gipc1 GAIP c-terminus interacting protein 1 in Danio rerio

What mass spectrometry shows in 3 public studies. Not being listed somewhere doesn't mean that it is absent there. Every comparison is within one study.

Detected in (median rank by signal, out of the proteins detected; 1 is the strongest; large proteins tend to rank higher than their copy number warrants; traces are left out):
* PAC2 cells [no. 3000 of 6400 (1 study)]
* larval trunk [no. 4200 of 6800 (1 study)]
* embryo [no. 4600 of 7700 (1 study)]